Homo sapiens SLPI, Antileukoproteinase

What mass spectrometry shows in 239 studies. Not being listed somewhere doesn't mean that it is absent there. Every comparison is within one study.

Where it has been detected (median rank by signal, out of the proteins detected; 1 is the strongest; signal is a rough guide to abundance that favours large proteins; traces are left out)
* dental plaque (microbial community with Homo sapiens) | no. 22 of 2500 (1 study)
* nasal secretions | no. 19 of 1400 (1 study)
* tear fluid | no. 36 of 1800 (9 studies, middle half 23 to 44)
* semen | no. 41 of 1300 (2 studies, 39 to 43)
* intervertebral disc | no. 48 of 1400 (1 study)
* nasal epithelium ALI culture | no. 86 of 4300 (1 study)
* NP/inner annulus fibrosus | no. 42 of 990 (1 study)
* tear fluid and conjunctival cells | no. 45 of 1100 (1 study)
* uterine fluid | no. 72 of 2400 (1 study)
* seminal plasma | no. 34 of 460 (2 studies)
* nucleus pulposus | no. 46 of 830 (1 study)
* inner annulus fibrosus | no. 53 of 970 (1 study)
* saliva (microbial community with Homo sapiens) | no. 62 of 1200 (2 studies, 14 to 110)
* nasal epithelium ALI culture (Homo sapiens with Severe acute respiratory syndrome coronavirus 2) | no. 140 of 4300 (1 study)
* sputum | no. 71 of 960 (5 studies, 26 to 240)
* outer annulus fibrosus | no. 92 of 1500 (1 study)
* seminal vesicle | no. 100 of 1800 (1 study)
* bronchoalveolar lavage fluid | no. 98 of 1400 (4 studies, 19 to 230)
* bronchoalveolar lavage fluid (Homo sapiens with Severe acute respiratory syndrome coronavirus 2) | no. 88 of 720 (1 study)
* cervix | no. 79 of 460 (1 study)
* saliva | no. 99 of 500 (14 studies, middle half 58 to 120)
* ocular surface | no. 180 of 1600 (1 study)
* dental calculus (microbial community with Homo sapiens) | no. 40 of 82 (4 studies, 22 to 64)
* dental calculus | no. 31 of 46 (1 study)
* nasopharyngeal swab (Homo sapiens with Severe acute respiratory syndrome coronavirus 2) | no. 46 of 100 (1 study)
* honeycomb cyst airway | no. 280 of 3500 (1 study)
* thoracic aorta | no. 390 of 6800 (1 study)
* alveolar type 2 epithelial cells | no. 270 of 2600 (1 study)
* articular cartilage deep zone | no. 54 of 99 (1 study)
* intervertebral disc (Homo sapiens with Mycobacterium tuberculosis) | no. 230 of 1400 (1 study)
* lung fibroblasts on scaffold | no. 120 of 390 (1 study)
* articular cartilage | no. 160 of 560 (2 studies, 92 to 230)
* sperm | no. 380 of 2400 (8 studies, middle half 260 to 690)
* skin organoid epidermis | no. 640 of 7100 (1 study)
* air-liquid interface bronchial epithelial cultures (Homo sapiens with Rhinovirus C) | no. 350 of 1900 (1 study)
* lymph | no. 140 of 250 (1 study)
* cartilage | no. 220 of 620 (1 study)
* lung tumor | no. 660 of 5300 (2 studies, 460 to 860)
* H226 cells | no. 520 of 3100 (1 study)
* mitral valve | no. 280 of 780 (1 study)
* aortic valve | no. 630 of 3800 (1 study)
* fibroblastic foci | no. 560 of 2700 (1 study)
* nasal mucosa | no. 590 of 2400 (2 studies, 360 to 820)
* aqueous humor | no. 340 of 780 (5 studies, 200 to 400)
* feces | no. 310 of 610 (1 study)
* blood plasma | no. 410 of 1100 (2 studies, 370 to 460)
* MCF10A cells | no. 1100 of 6300 (3 studies, 270 to 4700)
* meninges | no. 770 of 3100 (1 study)
* cerebrospinal fluid | no. 470 of 1100 (8 studies, middle half 360 to 590)
* ovarian carcinoma | no. 950 of 4400 (1 study)
* esophagus | no. 920 of 4100 (2 studies, 690 to 1200)
* olfactory mucosa | no. 830 of 3300 (1 study)
* urine | no. 630 of 1700 (6 studies, 300 to 1100)
* temporal artery | no. 1000 of 4200 (1 study)
* articular chondrocytes | no. 1400 of 7200 (1 study)
* amniotic fluid cells | no. 800 of 2200 (2 studies, 570 to 1000)
* cartilage chondrocytes | no. 940 of 3100 (1 study)
* lung airway cells | no. 680 of 1500 (1 study)
* sweat | no. 530 of 920 (2 studies, 520 to 550)
* dermis | no. 510 of 810 (1 study)
* tumor | no. 1400 of 6200 (1 study)
* ovary | no. 890 of 2300 (1 study)
* alveoli | no. 720 of 1400 (1 study)
* head and neck squamous cell carcinoma tumor | no. 1900 of 9200 (1 study)
* bronchial epithelial cells | no. 1300 of 4600 (2 studies, 690 to 2000)
* amnion | no. 910 of 2100 (1 study)
* small airway | no. 1100 of 2600 (1 study)
* lung | no. 1400 of 4400 (6 studies, 650 to 4100)
* anus | no. 1100 of 2600 (1 study)
* skin | no. 1300 of 3600 (4 studies, 370 to 2300)
* occipital artery | no. 1500 of 4200 (1 study)
* decidua | no. 990 of 1900 (1 study)
* bronchial epithelial cells (Homo sapiens with Severe acute respiratory syndrome-related coronavirus) | no. 1700 of 5400 (1 study)
* epidermis of skin equivalent | no. 1400 of 3700 (1 study)
* thrombus | no. 1200 of 2300 (1 study)
* lymph node perfusate | no. 950 of 1500 (1 study)
* epithelium overlying fibroblastic foci | no. 1200 of 2500 (1 study)
* colon | no. 1600 of 4400 (2 studies, 610 to 2700)
* melanoma | no. 1800 of 4800 (1 study)
* heart | no. 1700 of 4300 (2 studies, 1100 to 2300)
* tumor interstitial fluid | no. 1200 of 2200 (1 study)
* lung adenocarcinoma | no. 1900 of 4800 (2 studies, 460 to 3300)
* stratum corneum | no. 1700 of 3500 (1 study)
* skin mast cells | no. 1500 of 2900 (1 study)
* CFPAC-1 cells | no. 1300 of 2100 (1 study)
* low-grade serous ovarian carcinoma cell lines | no. 2200 of 5500 (1 study)
* right atrial appendage | no. 1900 of 3900 (1 study)
* hepatocyte spheroids | no. 1800 of 3700 (1 study)
* bronchial epithelial cells (Homo sapiens with Severe acute respiratory syndrome coronavirus 2) | no. 2200 of 5400 (1 study)
* carotid atherosclerotic plaque | no. 2000 of 4400 (1 study)
* low-density neutrophils | no. 1700 of 3200 (1 study)
* neutrophils | no. 1600 of 2700 (2 studies)
* adipose tissue mast cells | no. 1700 of 3000 (1 study)
* pancreatic tumor | no. 2900 of 8200 (2 studies, 2200 to 3600)
* luminal progenitor cells | no. 2500 of 5800 (1 study)
* 3D bone model | no. 1900 of 3300 (1 study)
* THP-1 macrophages | no. 2400 of 4900 (3 studies, 2000 to 4600)
* endometrium | no. 2100 of 4000 (1 study)
* SK-OV-3 cells | no. 2200 of 3900 (1 study)
* blood neutrophils | no. 2300 of 4000 (6 studies, 1000 to 2500)
* skull | no. 2100 of 3300 (1 study)
* pleura | no. 2700 of 5500 (1 study)
* iPSC-derived astrocytes (Homo sapiens with JC polyomavirus) | no. 3300 of 7600 (1 study)
* N/TERT-1 keratinocytes | no. 3300 of 6900 (1 study)
* craniopharyngioma | no. 2400 of 3600 (1 study)
* ovarian tumor | no. 3400 of 7300 (3 studies, 2300 to 5000)
* urothelial cells (Homo sapiens with BK polyomavirus) | no. 3500 of 7500 (1 study)
* THP-1 macrophages (Homo sapiens with Vaccinia virus) | no. 3500 of 7200 (1 study)
* THP-1 cells | no. 3400 of 6500 (2 studies, 3200 to 3600)
* SW1990 cells | no. 3500 of 7000 (1 study)
* stem cell-derived cardiomyocyte aggregates | no. 2700 of 4000 (1 study)
* pancreatic stroma | no. 3100 of 5300 (1 study)
* liver spheroids | no. 3300 of 5900 (1 study)
* urothelial cells | no. 3800 of 7500 (1 study)
* municipal wastewater influent (microbial community with Homo sapiens) | no. 4300 of 9000 (1 study)
* midbrain organoids | no. 3700 of 6300 (1 study)
* A549-hACE2 cells | no. 3800 of 6700 (1 study)
* breast | no. 4100 of 7300 (1 study)
* A549-hACE2 cells (Homo sapiens with Severe acute respiratory syndrome coronavirus 2) | no. 4100 of 6700 (1 study)
* BT-20 cells | no. 4600 of 8100 (1 study)
* anterior lens capsule | no. 3800 of 5500 (1 study)
* MDA-MB-468 cells | no. 5400 of 11000 (1 study)
* MDA-MB-231 cells | no. 4100 of 5900 (1 study)
* PC-3 cells | no. 5200 of 9000 (1 study)
* colorectal tumor | no. 5800 of 10000 (1 study)

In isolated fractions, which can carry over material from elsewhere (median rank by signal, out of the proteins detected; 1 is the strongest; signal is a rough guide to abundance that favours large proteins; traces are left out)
* lung, insoluble fraction | no. 39 of 1400 (1 study)
* salivary pellicle, 3-min pellicle | no. 21 of 350 (1 study)
* colorectal cancer organoids, culture medium | no. 84 of 3700 (1 study)
* HepaRG cells, culture medium | no. 23 of 260 (1 study)
* saliva, extracellular vesicles | no. 58 of 900 (2 studies, 36 to 81)
* salivary pellicle, pellicle | no. 47 of 450 (1 study)
* 3D airway model, culture medium | no. 18 of 61 (1 study)
* lung scaffold, decellularized extracellular matrix | no. 53 of 480 (1 study)
* pancreatic ductal adenocarcinoma cells, secretome | no. 140 of 3100 (1 study)
* articular cartilage explants, culture medium | no. 55 of 460 (1 study)
* bronchial epithelial cells, apical secretome | no. 62 of 500 (1 study)
* lung, extracellular matrix | no. 53 of 320 (1 study)
* aorta, heparin cation exchange peak | no. 140 of 1900 (1 study)
* skin, amyloid fibril extract | no. 160 of 1900 (1 study)
* lung, extracellular vesicles | no. 180 of 1800 (1 study)
* keratinocytes, culture medium | no. 180 of 1600 (1 study)
* endometrial tumor, extracellular vesicles | no. 140 of 900 (1 study)
* seminal plasma, extracellular vesicles | no. 130 of 720 (1 study)
* HaCaT cells, culture medium | no. 180 of 1300 (1 study)
* Caco-2 cells, culture medium | no. 250 of 2200 (1 study)
* MCF10A cells, extracellular vesicles | no. 200 of 1300 (2 studies, 160 to 240)
* MDA-MB-468 cells, culture medium | no. 290 of 2400 (1 study)
* COLO 205 cells, culture medium | no. 300 of 2200 (1 study)
* aorta, anion exchange late peak | no. 260 of 1700 (1 study)
* blood plasma, depleted of abundant proteins | no. 430 of 3900 (2 studies, 190 to 670)
* urine, extracellular vesicles | no. 310 of 1700 (3 studies, 110 to 480)
* N/TERT keratinocytes, culture medium | no. 210 of 740 (1 study)
* blood plasma, perchloric acid-soluble fraction | no. 200 of 660 (1 study)
* bronchial epithelial cells, mucus | no. 490 of 4000 (1 study)
* HBEC34-KT cells, culture medium | no. 300 of 1400 (1 study)
* LS1034 cells, culture medium | no. 650 of 5700 (1 study)
* bronchoalveolar lavage fluid, depleted of abundant proteins | no. 410 of 1700 (1 study)
* aorta, whole extract | no. 460 of 2000 (1 study)
* SW480 cells, culture medium | no. 640 of 3700 (2 studies, 610 to 660)
* AGS cells, extracellular vesicles | no. 400 of 1400 (1 study)
* ascites, extracellular vesicles | no. 620 of 2900 (1 study)
* amniotic fluid, extracellular vesicles | no. 540 of 1900 (1 study)
* pancreatic cancer cell lines, culture medium | no. 860 of 4100 (1 study)
* nasal epithelial cells, mucus | no. 880 of 4000 (1 study)
* U2OS cells, mitochondria-enriched membranes | no. 1100 of 3900 (1 study)

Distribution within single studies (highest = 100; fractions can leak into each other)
* upper aerodigestive tract cancer cell lines 100, endometrium cancer cell lines 84, pancreas cancer cell lines 74, ovary cancer cell lines 53, down to pleura cancer cell lines 7
* HCC1569 cells 100, HCC70 cells 74, HCC1937 cells 45, BT-549 cells 15, down to LCC2 cells 8
* HCC1937 cells 100, HCC1599 cells 73, MDA-MB-468 cells 41, HCC2157 cells 25, down to SUM185PE cells 13
* stromal vascular fraction 100, white adipose tissue 85
* NCI-H1437 cells culture medium 100, NCI-H1975 cells culture medium 1

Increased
* nsp15 H235A EndoU mutant vs wild-type SARS-CoV-2 (72 h), in human stem cell-derived lung alveolar type II epithelial cells: 1.8-fold (n=3)
* nsp15 K290A EndoU mutant vs wild-type SARS-CoV-2 (72 h), in human stem cell-derived lung alveolar type II epithelial cells: 2.3-fold (n=3)
* about 26 weeks vs about 20 weeks of gestation, in albumin-depleted amniotic fluid from pregnant women: 2.8-fold (n=7)
* about 31-33 weeks vs about 20 weeks of gestation, in albumin-depleted amniotic fluid from pregnant women: 5.6-fold (n=7)
* DZNep vs vehicle, mock-infected, in primary normal human bronchial epithelial cells (NHBE) grown in culture: 1.9-fold (n=6)
* DZNep vs vehicle, SARS-CoV infected, in primary normal human bronchial epithelial cells (NHBE) grown in culture: 1.5-fold (n=6)
* neoplastic parenchyma vs histologically healthy acinar parenchyma, in microdissected parenchymal regions of pancreas from pancreatic ductal adenocarcinoma patients: 5.8-fold (n=9)
* IL-1β vs vehicle control, in culture medium of human HaCaT keratinocytes: 1.6-fold (n=5)
* ATTR amyloidosis vs AL amyloidosis, in formalin-fixed paraffin-embedded endomyocardial biopsies from human heart: 2.8-fold (n=28)
* fibrotic honeycomb airways vs fibrotic uninvolved airways, in airway cells laser-microdissected from human lung tissue sections: 3.1-fold (n=10)
* palbociclib (7 days) vs DMSO, in serum-free culture medium of human MDA-MB-231 breast cancer cells: 4.3-fold (n=3)
* HPV8-E7 wild type vs empty vector, in culture supernatant of human N/TERT keratinocytes grown on fibronectin: 2-fold (n=6)
* 5 uM brequinar (24 h) vs DMSO, in human PaTu-8902 pancreatic cancer cells: 1.9-fold (n=3)
* compound T (48 h) vs DMSO, in human PC3 cells: quantified only in PC3 T (n=3)
* primary ciliary dyskinesia vs cystic fibrosis before therapy, in sputum of adults and adolescents: 3.1-fold (n=29)
* primary ciliary dyskinesia vs cystic fibrosis on elexacaftor/tezacaftor/ivacaftor therapy, in sputum of adults and adolescents: 2.3-fold (n=29)
* MVA infection (4 h) vs mock-infected (4 h), in PMA-differentiated human THP-1 macrophages: 1.8-fold (n=2)
* MVA infection (12 h) vs mock-infected (12 h), in PMA-differentiated human THP-1 macrophages: 3.4-fold (n=2)
* MVA infection with cytosine arabinoside (12 h) vs mock-infected (12 h), in PMA-differentiated human THP-1 macrophages: 3.4-fold (n=2)
* heat-inactivated MVA (12 h) vs mock-infected (12 h), in PMA-differentiated human THP-1 macrophages: 1.8-fold (n=2)

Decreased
* chronic granulomatous disease vs healthy, in purified blood neutrophil granulocytes from humans: 2.7-fold (n=5)
* wild-type anastellin (30 µM, 24 h) vs untreated, in conditioned basal media from primary human coronary artery smooth muscle cells: 1.9-fold (n=3)
* gefitinib-resistant HCC827/GR vs parental HCC827, in human HCC827 lung adenocarcinoma cells: quantified only in HCC827 parental (n=3)
* 5 µM tebufenpyrad (24 h) vs DMSO solvent control, in culture medium of differentiated human HepaRG cells: 3-fold (n=3)
* 10 µM tebufenpyrad (24 h) vs DMSO solvent control, in culture medium of differentiated human HepaRG cells: 12-fold (n=3)
* 10 µM tebufenpyrad vs DMSO solvent control, 4 h, in culture medium of differentiated human HepaRG cells: 2.3-fold (n=3)
* 10 µM tebufenpyrad vs DMSO solvent control, 8 h, in culture medium of differentiated human HepaRG cells: 2.3-fold (n=3)
* 10 µM tebufenpyrad vs DMSO solvent control, 24 h, in culture medium of differentiated human HepaRG cells: 4.3-fold (n=3)
* sodium butyrate plus IL-5 (5 days) vs undifferentiated, in human HL-60 clone 15 cells: 2.2-fold (n=4)
* lung tumor vs normal tumor-adjacent tissue, in lung tissue of non-small cell lung cancer patients: 3.1-fold (n=25)
* large cell carcinoma vs adenocarcinoma, in early-stage non-small cell lung cancer tumours: 1.6-fold (n=22)
* large cell neuroendocrine carcinoma vs adenocarcinoma, in early-stage non-small cell lung cancer tumours: 1.5-fold (n=10)
* squamous cell carcinoma vs adenocarcinoma, in primary non-small cell lung tumours from patients: 5.3-fold (n=24)
* 0.22 um filtration vs non-processed, in stimulated whole saliva pooled from healthy adult volunteers: quantified only in Non-processed (n=3)
* 2 days after wounding vs 1 day after wounding, in full-thickness skin biopsies from leg wounds of healthy older adults: 2.3-fold (n=14)
* 7 days after wounding vs 1 day after wounding, in full-thickness skin biopsies from leg wounds of healthy older adults: 1.8-fold (n=14)

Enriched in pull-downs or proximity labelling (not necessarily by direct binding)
* CD9-TurboID vs cytosolic TurboID, 30 min biotin, in streptavidin pull-downs of biotinylated proteins from CD9-knockout human A549 lung epithelial cells: quantified only in CD9 uninfected 30 min (n=3)
* nanoparticle set A enrichment vs no nanoparticles, in human cerebrospinal fluid peptides in the flow-through of mixed-mode anion exchange glycopeptide enrichment: 6.2-fold (n=2)

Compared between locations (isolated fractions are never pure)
* anion exchange late peak vs protein extract, in guanidine-HCl extracts of thoracic aortic aneurysm tissue from patients: 3-fold lower (n=3)
* cultured fibroblasts vs cultured keratinocytes, in Homo sapiens: quantified only in keratinocytes (n=5)
* supermeres vs extracellular vesicle pellet, 2D culture, in conditioned medium of human DiFi colorectal cancer cells: quantified only in Supermere 2D (n=3)
* fibroblastic foci vs IPF alveoli, in laser-capture microdissected formalin-fixed lung tissue from humans: 2-fold higher (n=12)
* stroma vs tumor epithelium, in Homo sapiens: 3.3-fold higher (n=15)
* subacromial bursa vs supraspinatus tendon, in Homo sapiens: 4-fold lower (n=7)